**Rattus norvegicus Lrrtm4 (Leucine-rich repeat transmembrane neuronal protein 4) [B4F7C5]**

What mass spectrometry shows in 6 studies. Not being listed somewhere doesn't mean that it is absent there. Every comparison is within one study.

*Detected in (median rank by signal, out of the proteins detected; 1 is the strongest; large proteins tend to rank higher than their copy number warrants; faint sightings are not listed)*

  frontal cortex | rank 1700 of 6700 (1 study)
  spinal cord | rank 2400 of 7100 (1 study)
  lateral septum | rank 2600 of 3800 (1 study)
  medial prefrontal cortex | rank 3000 of 4500 (1 study)
  hippocampus | rank 4500 of 8500 (2 studies, 4200 to 4800)

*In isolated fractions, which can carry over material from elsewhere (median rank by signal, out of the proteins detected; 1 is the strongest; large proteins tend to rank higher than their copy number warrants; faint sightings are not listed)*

  frontal cortex, synaptosomes | rank 1100 of 6700 (1 study)